60S ribosomal protein L28 (RCJMB04_34p20) in Gallus gallus [Q5F346]

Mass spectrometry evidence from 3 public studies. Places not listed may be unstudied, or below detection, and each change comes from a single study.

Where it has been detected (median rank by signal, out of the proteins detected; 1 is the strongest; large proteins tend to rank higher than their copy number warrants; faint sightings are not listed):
• chondrogenic micromass culture — rank 200 of 5900 (1 study)
• embryonic fibroblasts — rank 450 of 2300 (1 study)
• breast muscle — rank 840 of 1300 (1 study)